## Isocitrate dehydrogenase kinase/phosphatase (aceK), Pseudomonas entomophila

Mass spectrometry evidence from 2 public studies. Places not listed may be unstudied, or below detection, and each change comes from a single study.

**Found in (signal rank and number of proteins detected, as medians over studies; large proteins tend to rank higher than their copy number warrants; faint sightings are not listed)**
cultured cells	#2300 of 3200 (1 study)
gut (Drosophila melanogaster with Pseudomonas entomophila)	#3300 of 4900 (1 study)

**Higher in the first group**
dissected guts of adult male Drosophila melanogaster | P. entomophila infection (6 h) vs uninfected | quantified only in male 6 h infected (n=5)
dissected guts of adult male Drosophila melanogaster | P. entomophila infection (16 h) vs uninfected | quantified only in male 16 h infected (n=5)